Title: Bordetella pertussis Phasin domain-containing protein (BP3441)

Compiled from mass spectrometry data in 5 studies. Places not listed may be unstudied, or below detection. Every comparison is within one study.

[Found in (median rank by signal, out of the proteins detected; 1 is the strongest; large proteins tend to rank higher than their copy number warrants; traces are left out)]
* cultured cells — no. 50 of 1500 (4 studies, 13 to 460)

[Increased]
* 18 h 45 min vs 12 h of batch culture — Bordetella pertussis Tohama I cells from batch bioreactor cultures in chemically defined Stainer-Scholte-derived medium — 7.3x (n=3)

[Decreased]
* 26 h vs 22 h of batch culture — Bordetella pertussis Tohama I cells from batch bioreactor cultures in chemically defined Stainer-Scholte-derived medium — 4.1x (n=3)